Title: Drosophila melanogaster Faf2 (Fas-associated factor 2, isoform A) [Q9VJ58]

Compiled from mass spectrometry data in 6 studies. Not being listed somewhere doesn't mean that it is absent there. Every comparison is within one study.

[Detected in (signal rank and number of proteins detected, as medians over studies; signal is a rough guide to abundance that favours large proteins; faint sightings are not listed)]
- testis  #770 of 5700 (1 study)
- head  #1800 of 5100 (2 studies, 1600 to 2100)
- prepupa  #2800 of 6900 (1 study)
- larva  #2500 of 5100 (2 studies, 1700 to 3300)

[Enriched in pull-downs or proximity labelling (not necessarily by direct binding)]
- dSTING-MiniTurbo pull-down vs EGFP control [streptavidin pull-downs of biotinylated proteins from Drosophila S2 cells]: 5.9-fold (n=6)